# Pseudomonas aeruginosa PA1578, Transmembrane protein [Q9I3D9]

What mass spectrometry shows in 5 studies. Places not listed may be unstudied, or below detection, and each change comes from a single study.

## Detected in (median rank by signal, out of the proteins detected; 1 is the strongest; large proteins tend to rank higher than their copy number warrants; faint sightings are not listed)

cultured cells (Pseudomonas aeruginosa with Pseudomonas phage WCHPA-P1)	rank 1900 of 3400 (1 study)
cultured cells	rank 2800 of 4000 (2 studies, 2700 to 2900)

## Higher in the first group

carbenicillin (4 h) vs untreated 4 h control, in Pseudomonas aeruginosa clinical isolate LESB58 grown in cation-adjusted Mueller-Hinton broth: 2.3× (n=4)

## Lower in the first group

oxaborole-resistant mutant 11 vs wild type, in Pseudomonas aeruginosa cultured in LB medium to early stationary phase: 2.2× (n=4)